## Proximity partners of MEK1 in human HEK293 cells by TurboID labelling

MEK1 (MAP2K1) is the kinase that RAF kinases activate and that in turn phosphorylates ERK1/2 in the RAS–RAF–MEK–ERK signalling cascade. Here wild-type MEK1 fused to the promiscuous biotin ligase TurboID was expressed from a doxycycline-inducible locus in HEK293 T-REx cells. After a short biotin pulse, biotinylated proteins were captured on streptavidin beads. These were compared with pull-downs from cells expressing a GFP–TurboID fusion under the same conditions.

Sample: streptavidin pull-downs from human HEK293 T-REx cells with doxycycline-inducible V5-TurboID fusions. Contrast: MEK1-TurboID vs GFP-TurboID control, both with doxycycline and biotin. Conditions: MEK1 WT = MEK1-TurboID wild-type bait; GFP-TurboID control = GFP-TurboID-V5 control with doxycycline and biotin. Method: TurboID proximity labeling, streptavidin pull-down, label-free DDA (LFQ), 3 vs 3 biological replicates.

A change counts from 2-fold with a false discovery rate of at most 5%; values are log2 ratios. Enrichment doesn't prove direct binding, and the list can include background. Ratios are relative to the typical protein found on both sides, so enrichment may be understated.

Of 2870 proteins tested, 14 were enriched.

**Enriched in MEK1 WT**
MAP2K1: +10.6, 3/3 agree
BRAF: +4.9, 3/3 agree
MAP2K2: +4.3, 3/3 agree
RAF1: +3.4, 3/3 agree
ARAF: +3.1, 3/3 agree
CTCF: +1.6, 3/3 agree
MRPS14: +1.3, 3/3 agree
KIAA1191: +1.3, 3/3 agree
ELP3: +1.2, 3/3 agree
CUL4B: +1.2, 3/3 agree
ELP1: +1.2, 3/3 agree
PRMT9: +1.1, 3/3 agree
MOSPD2: +1.0, 3/3 agree

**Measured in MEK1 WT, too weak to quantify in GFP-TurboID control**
TFB2M: 3/3 replicates

MAP2K1 tops the list because it is the bait itself. Behind it come the three RAF kinases (BRAF, RAF1, ARAF) and the paralog MEK2 (MAP2K2), which are the best-known direct partners of MEK1 through RAF–MEK complexes and MEK1–MEK2 heterodimers. Proximity labelling marks neighbours within a short radius as well as direct binders, and the bait is expressed from a transgene, so the enrichment of weaker hits need not reflect stable complexes.